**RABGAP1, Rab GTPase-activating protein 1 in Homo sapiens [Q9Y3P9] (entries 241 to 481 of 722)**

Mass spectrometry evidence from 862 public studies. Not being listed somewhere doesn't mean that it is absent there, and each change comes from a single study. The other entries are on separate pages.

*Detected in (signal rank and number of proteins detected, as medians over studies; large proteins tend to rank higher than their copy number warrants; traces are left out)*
- neural progenitor cells [#2400 of 6500 (4 studies, 1000 to 3000)]
- patient-derived tumoroids [#2400 of 6600 (1 study)]
- HEK293T cells (Homo sapiens with Severe acute respiratory syndrome coronavirus 2) [#2200 of 5200 (1 study)]
- lung [#2600 of 7300 (4 studies, 1700 to 3300)]
- HEK293 Flp-In cells [#2800 of 8400 (1 study)]
- HPAF-II cells [#2100 of 4900 (1 study)]
- MOLT-4 cells [#2300 of 5600 (2 studies, 2200 to 2300)]
- VCaP cells [#2400 of 6300 (2 studies, 1800 to 3000)]
- temporal cortex [#2100 of 4800 (2 studies, 2000 to 2100)]
- luminal progenitor cells [#2300 of 5800 (1 study)]
- tonsil [#2100 of 5000 (1 study)]
- iPSC-derived microglia [#2500 of 6700 (2 studies, 1200 to 3800)]
- HFFF-TERT fibroblasts (Homo sapiens with Human betaherpesvirus 5) [#2500 of 7000 (2 studies, 2000 to 3100)]
- dentate gyrus [#2100 of 4900 (1 study)]
- pancreatic cancer cells [#2400 of 6300 (3 studies, 70 to 2600)]
- WM239A cells [#2600 of 7200 (1 study)]
- Huh7 cells [#2700 of 7900 (6 studies, 1700 to 3900)]
- OE33 cells [#2100 of 4600 (2 studies, 1600 to 2500)]
- stem cell-derived cardiomyocyte aggregates [#1900 of 4000 (1 study)]
- SK-N-BE(2) cells [#2500 of 6600 (2 studies, 2400 to 2500)]
- SNU-387 cells [#2400 of 6300 (2 studies, 700 to 4200)]
- Ishikawa cells [#2500 of 6800 (1 study)]
- metastatic pancreatic ductal adenocarcinoma tumor [#2600 of 7000 (1 study)]
- DLD-1 cells [#2500 of 6600 (5 studies, 1200 to 3700)]
- HBEC3-KT cells [#2100 of 4600 (1 study)]
- PC-3 cells [#2500 of 6400 (9 studies, middle half 2200 to 3200)]
- CD34+ hematopoietic stem/progenitor cells [#2600 of 7000 (1 study)]
- iPSC-derived endothelial cells [#2500 of 6700 (1 study)]
- KGN cells [#2100 of 4600 (2 studies, 1700 to 2500)]
- femoral artery [#1900 of 3600 (1 study)]
- A549 cells (Homo sapiens with Severe acute respiratory syndrome coronavirus 2) [#2400 of 6000 (2 studies, 1900 to 3000)]
- Caco-2 cells (Homo sapiens with Severe acute respiratory syndrome coronavirus 2) [#2200 of 5100 (4 studies, 1800 to 3100)]
- neural stem cell spheroids [#1600 of 2600 (1 study)]
- VM-Cub-1 cells [#1500 of 2400 (1 study)]
- PL45 cells [#1600 of 2500 (1 study)]
- skin fibroblasts [#2000 of 4100 (7 studies, 880 to 4200)]
- substantia nigra [#2200 of 5000 (2 studies, 1800 to 2700)]
- H1299 cells [#2700 of 7300 (3 studies, 2000 to 2900)]
- coronary artery smooth muscle cells [#1900 of 3600 (2 studies, 1700 to 2100)]
- HAP1 cells [#2700 of 7200 (8 studies, middle half 2300 to 3800)]
- dermal fibroblasts [#2400 of 5700 (8 studies, middle half 2200 to 2800)]
- iPSC-derived midbrain dopaminergic neurons [#2600 of 6800 (2 studies, 2300 to 2900)]
- glioblastoma stem cells [#1900 of 3400 (1 study)]
- esophagus [#2500 of 5900 (2 studies, 1300 to 3600)]
- SW480 cells [#2800 of 7400 (6 studies, 2100 to 3300)]
- KYSE-270 cells [#2900 of 8300 (1 study)]
- T2 cells [#2200 of 4700 (1 study)]
- BJ-5ta cells [#2600 of 6400 (1 study)]
- cerebellum [#2000 of 3700 (3 studies, 1800 to 2300)]
- gastric cancer cell lines [#2800 of 7500 (1 study)]
- KCNR cells [#3000 of 8700 (1 study)]
- bone marrow stromal stem cells [#1900 of 3700 (1 study)]
- Calu-3 cells (Homo sapiens with Severe acute respiratory syndrome coronavirus 2) [#2800 of 7400 (4 studies, 1700 to 3600)]
- frontal lobe [#1800 of 3000 (1 study)]
- pancreatic neuroendocrine neoplasm [#2700 of 7000 (1 study)]
- pancreatic stellate cells [#2100 of 4200 (1 study)]
- Capan-2 cells [#2300 of 4900 (1 study)]
- trophoblast stem cells [#2400 of 5200 (2 studies, 1300 to 3400)]
- UT-7 cells [#2500 of 5900 (1 study)]
- MNT-1 cells [#2500 of 5800 (2 studies, 2100 to 2900)]
- bronchial epithelial cells [#2400 of 5500 (1 study)]
- astrocytes [#2100 of 4000 (3 studies, 1400 to 2800)]
- breast tumor [#2300 of 5000 (2 studies, 2200 to 2400)]
- GP2d cells [#2600 of 6200 (1 study)]
- brain microvascular endothelial cells [#2300 of 4900 (5 studies, 1900 to 3100)]
- cholangiocytes [#2800 of 7500 (1 study)]
- lymphoma cell lines [#3100 of 9100 (1 study)]
- left atrium [#2400 of 5300 (1 study)]
- EGI-1 cells [#2500 of 5800 (1 study)]
- Caco-2 cells [#2400 of 5200 (5 studies, 2000 to 3000)]
- AsPC-1 cells [#2700 of 6700 (1 study)]
- A549 cells [#2800 of 6900 (21 studies, middle half 2200 to 2900)]
- RPE1 cells [#2400 of 5100 (2 studies, 2300 to 2400)]
- HepG2 cells [#2800 of 7000 (16 studies, middle half 2100 to 3900)]
- kidney organoids [#2200 of 4200 (1 study)]
- HK-2 cells (Homo sapiens with Severe acute respiratory syndrome coronavirus 2) [#2200 of 4300 (1 study)]
- AC16 cells [#2700 of 6500 (2 studies)]
- stem cell-derived cerebral organoids [#2500 of 5600 (1 study)]
- pancreatic β-like cell spheroids [#1600 of 2400 (1 study)]
- kidney cortex [#2600 of 6200 (1 study)]
- BeWo b30 cells [#2100 of 4000 (1 study)]
- skeletal muscle myotubes [#2000 of 3600 (1 study)]
- kidney [#2500 of 5400 (2 studies, 2000 to 3000)]
- heart left ventricle [#2800 of 6800 (2 studies, 1900 to 3700)]
- AML cells [#2700 of 6200 (2 studies, 1700 to 3600)]
- SK-N-BE(2) cells (Homo sapiens with Human alphaherpesvirus 3) [#2500 of 5600 (1 study)]
- Jurkat cells [#2800 of 6700 (12 studies, middle half 2200 to 3500)]
- Expi293F cells [#2000 of 3400 (1 study)]
- macrophages [#2100 of 3900 (1 study)]
- iPSC-derived cardiac cells [#2800 of 6800 (1 study)]
- A431/CCKBR cells [#2000 of 3500 (1 study)]
- SW620 cells [#2800 of 6800 (3 studies, 2800 to 3300)]
- melanoma [#3000 of 7400 (2 studies, 2900 to 3000)]
- Ramos cells [#2800 of 6600 (3 studies, 1800 to 3300)]
- frontal cortex [#2600 of 5500 (2 studies, 2300 to 2800)]
- BT40 cells [#2400 of 4600 (1 study)]
- HT-29 cells [#3200 of 8300 (4 studies, 600 to 4200)]
- colorectal tumor [#3100 of 8000 (2 studies, 2600 to 3600)]
- 293T cells [#3000 of 7600 (1 study)]
- Flp-In 293 cells [#3000 of 7700 (1 study)]
- KM12C cells [#2900 of 6800 (1 study)]
- SeAx cells [#2100 of 3500 (1 study)]
- HFF-1 cells [#2600 of 5400 (3 studies, 2400 to 3000)]
- endothelial cells [#2300 of 4300 (1 study)]
- U2OS cells [#2900 of 6700 (11 studies, middle half 2400 to 4000)]
- 293T cells (Homo sapiens with Severe acute respiratory syndrome coronavirus 2) [#3100 of 7600 (1 study)]
- MelJuSo cells [#2500 of 5000 (2 studies, 2200 to 2800)]
- Flp-In T-REx 293 cells [#3200 of 8300 (1 study)]
- TT cells [#3200 of 8100 (1 study)]
- DAOY cells [#3000 of 7000 (1 study)]
- MD55A3 cells [#3100 of 7700 (1 study)]
- mature monocyte-derived dendritic cells (Homo sapiens with human herpesvirus 1) [#2200 of 3800 (1 study)]
- SKM-1 cells [#2800 of 6000 (1 study)]
- OCI-AML3 cells [#2800 of 6000 (1 study)]
- colon [#2400 of 4400 (3 studies, 1900 to 3000)]
- induced pluripotent stem cells [#3200 of 7800 (13 studies, middle half 2400 to 3600)]
- Hs 578T cells [#2700 of 5600 (2 studies, 1400 to 4000)]
- KM12SM cells [#3000 of 6700 (1 study)]
- glioblastoma tumor [#2000 of 3100 (1 study)]
- middle temporal gyrus [#2100 of 3200 (1 study)]
- granulosa cells [#2600 of 5200 (2 studies, 2500 to 2800)]
- UPMM2 cells [#2000 of 3000 (1 study)]
- NT2-D1 cells [#2500 of 4800 (1 study)]
- pancreatic tumor epithelium [#2100 of 3200 (1 study)]
- memory T cells [#2700 of 5500 (1 study)]
- low-grade serous ovarian carcinoma cell lines [#2700 of 5500 (1 study)]
- craniopharyngioma [#2700 of 5300 (1 study)]
- sensorimotor cortex [#2100 of 3200 (1 study)]
- EA.hy926 cells [#3300 of 7900 (2 studies, 3000 to 3600)]
- lung microvascular endothelial cells [#2500 of 4600 (1 study)]
- prostate tumor orthograft (Homo sapiens with Mus musculus) [#2100 of 3100 (1 study)]
- liver [#2700 of 5300 (5 studies, 2300 to 3700)]
- SET-2 cells [#2900 of 5900 (1 study)]
- dermal lymphatic endothelial cells [#2500 of 4600 (1 study)]
- temporal lobe [#2300 of 3800 (1 study)]
- HEK293T cells [#3000 of 6300 (29 studies, middle half 2100 to 3800)]
- gingival fibroblasts (Homo sapiens with Human alphaherpesvirus 1) [#2700 of 5200 (1 study)]
- NCI-H292 cells [#2900 of 6000 (1 study)]
- monocyte-derived mature dendritic cells [#2300 of 3900 (1 study)]
- RPMI-8226 cells [#3000 of 6200 (2 studies, 1800 to 4100)]
- BLM cells [#3300 of 7700 (1 study)]
- Huh7 cells (Homo sapiens with Severe acute respiratory syndrome coronavirus 2) [#3300 of 7600 (1 study)]
- WaGa cells (Homo sapiens with Merkel cell polyomavirus) [#2400 of 4200 (1 study)]
- interventricular septum [#2800 of 5400 (1 study)]
- mature monocyte-derived dendritic cells [#2300 of 3800 (1 study)]
- astrocytes (Homo sapiens with Severe acute respiratory syndrome coronavirus 2) [#2800 of 5600 (1 study)]
- pancreatic islets [#2900 of 5800 (2 studies, 2000 to 3800)]
- HFF-1 cells (Homo sapiens with Human betaherpesvirus 5) [#2700 of 5100 (1 study)]
- H441 cells [#3400 of 7700 (2 studies, 3200 to 3500)]
- HCT116 cells [#3200 of 7000 (12 studies, middle half 3000 to 3600)]
- jejunal enteroids [#3100 of 6700 (1 study)]
- HCC1937 cells [#2400 of 4100 (1 study)]
- DU145 cells [#3000 of 6200 (2 studies, 2700 to 3400)]
- colon goblet cells [#3200 of 6800 (1 study)]
- right atrial appendage [#2400 of 3900 (1 study)]
- parietal cortex [#2300 of 3700 (1 study)]
- BE(2)-C cells [#2900 of 5400 (2 studies, 2200 to 3500)]
- HFFF2 cells (Homo sapiens with Human betaherpesvirus 5) [#3200 of 6800 (1 study)]
- monocyte-derived mature dendritic cells (Homo sapiens with Human alphaherpesvirus 1) [#2400 of 3900 (1 study)]
- H4 cells [#2800 of 5100 (1 study)]
- A549-ACE2 cells (Homo sapiens with Severe acute respiratory syndrome-related coronavirus) [#2900 of 5700 (1 study)]
- PANC-1 cells [#3300 of 7200 (4 studies, 1400 to 3400)]
- adipocytes [#2400 of 3700 (2 studies, 1900 to 2800)]
- HMEC-1 cells [#2300 of 3300 (1 study)]
- LUHMES cells [#2700 of 4700 (2 studies, 2000 to 3400)]
- peripheral blood leukemia cells [#2900 of 5600 (2 studies, 1900 to 3900)]
- cardiac organoids [#2800 of 5200 (2 studies, 2200 to 3500)]
- A375 cells [#3200 of 6800 (7 studies, 2300 to 3600)]
- HEK293 cells [#3300 of 7000 (32 studies, middle half 2200 to 3900)]
- DKFZ-BT66 cells [#3000 of 5700 (1 study)]
- A549-ACE2 cells [#3000 of 5700 (3 studies, 1800 to 3500)]
- placental villi (Homo sapiens with Zika virus) [#2200 of 3200 (1 study)]
- nasal epithelium ALI culture (Homo sapiens with Severe acute respiratory syndrome coronavirus 2) [#2600 of 4300 (1 study)]
- nasal mucosa [#2500 of 4000 (1 study)]
- endothelial colony forming cells [#3600 of 8300 (1 study)]
- astrocytes (Homo sapiens with Human immunodeficiency virus 1 with Severe acute respiratory syndrome coronavirus 2) [#3000 of 5600 (1 study)]
- SW1463 cells [#3700 of 8600 (1 study)]
- intermediate monocytes [#2600 of 4100 (1 study)]
- naive T cells [#2900 of 5400 (1 study)]
- diffuse intrinsic pontine glioma cells [#2300 of 3300 (1 study)]
- N/TERT keratinocytes [#2800 of 4700 (1 study)]
- Huh1 cells [#3100 of 5900 (2 studies, 1800 to 4300)]
- SEM cells [#3600 of 8100 (1 study)]
- heart [#2700 of 4300 (2 studies, 2400 to 2900)]
- 22Rv1 cells [#3100 of 6000 (4 studies, 1100 to 4000)]
- RPTEC/TERT1 cells [#2600 of 4000 (1 study)]
- SK-MEL-147 cells [#3600 of 8000 (1 study)]
- nasal epithelium ALI culture [#2700 of 4300 (1 study)]
- fibroblasts [#3400 of 7000 (4 studies, 890 to 4200)]
- microglia [#3400 of 7200 (1 study)]
- high-grade glioma [#2800 of 4600 (1 study)]
- anterior lens capsule [#3000 of 5500 (1 study)]
- KMS-34 cells [#2800 of 4700 (1 study)]
- cultured adipocytes [#3200 of 6000 (1 study)]
- A549-ACE2 cells (Homo sapiens with Severe acute respiratory syndrome coronavirus 2) [#3100 of 5700 (3 studies, 1800 to 3300)]
- monocytes [#2500 of 3900 (1 study)]
- CD4+ CAR-T cells [#2900 of 5100 (1 study)]
- U-937 cells [#3300 of 6400 (3 studies, 1800 to 3900)]
- A431 cells [#3700 of 8000 (2 studies, 3400 to 3900)]
- ileum [#2400 of 3500 (1 study)]
- iPSC-derived macrophages [#3500 of 7200 (2 studies, 2600 to 4400)]
- NCI-H2030 cells [#3200 of 6200 (1 study)]
- K562 cells [#3500 of 7100 (15 studies, middle half 2300 to 4300)]
- breast [#3300 of 6600 (2 studies, 2700 to 4000)]
- U1 cells (Homo sapiens with Human immunodeficiency virus 1) [#3300 of 6400 (1 study)]
- KG-1 cells [#3200 of 6000 (1 study)]
- iPSC-derived cardiomyocyte differentiation culture [#2700 of 4400 (1 study)]
- iPS cells [#3500 of 7100 (2 studies, 2900 to 4100)]
- Burkitt lymphoma tumor [#2900 of 4900 (1 study)]
- skin [#2900 of 4700 (5 studies, 2000 to 3600)]
- IGROV1 cells [#3000 of 5200 (1 study)]
- AGS cells [#3000 of 5300 (3 studies, 2700 to 5400)]
- urothelial tumor cells [#2600 of 3700 (1 study)]
- H9 embryonic stem cells [#2800 of 4600 (1 study)]
- SD-1 cells [#3200 of 5700 (1 study)]
- Calu-3 cells [#3600 of 7400 (2 studies, 3600 to 3700)]
- transplanted colon organoids [#3500 of 6700 (1 study)]
- NB4 cells [#3300 of 6000 (1 study)]
- skin organoid epidermis [#3600 of 7100 (1 study)]
- umbilical vein endothelial cells [#3300 of 5900 (3 studies, 3200 to 3900)]
- left ventricle [#3400 of 6200 (3 studies, 2500 to 3400)]
- HL-60 cells [#3200 of 5700 (3 studies, 2400 to 3500)]
- IMR-90 cells [#3700 of 7500 (1 study)]
- naive pluripotent stem cells [#2800 of 4300 (1 study)]
- AC16 cells (Homo sapiens with Severe acute respiratory syndrome coronavirus 2) [#2800 of 4400 (1 study)]
- subcutaneous adipose tissue [#2700 of 3900 (1 study)]
- A549 cells (Homo sapiens with Human adenovirus C serotype 5) [#3200 of 5600 (1 study)]
- NCI-H1975 cells [#3900 of 7900 (1 study)]
- T-REx-293 cells [#3600 of 7100 (2 studies, 3200 to 4100)]
- iPSC-derived midbrain progenitor cells [#3500 of 6700 (1 study)]
- exocrine pancreas [#3300 of 5800 (2 studies, 2700 to 4000)]
- MM6 cells [#3400 of 5900 (1 study)]
- ML-2 cells [#3300 of 5800 (1 study)]
- 143B cells [#2900 of 4500 (1 study)]
- colorectal adenoma [#3200 of 5200 (2 studies, 2700 to 3600)]
- OV81.2 cells [#3700 of 7200 (1 study)]
- SK-MEL-2 cells [#3600 of 6600 (1 study)]
- proximal tubular epithelial cells [#3500 of 6400 (1 study)]
- fibroblasts (Homo sapiens with human cytomegalovirus) [#3600 of 6600 (1 study)]
- liver spheroids [#3400 of 5900 (1 study)]
- Mono-Mac-6 cells [#3400 of 6000 (1 study)]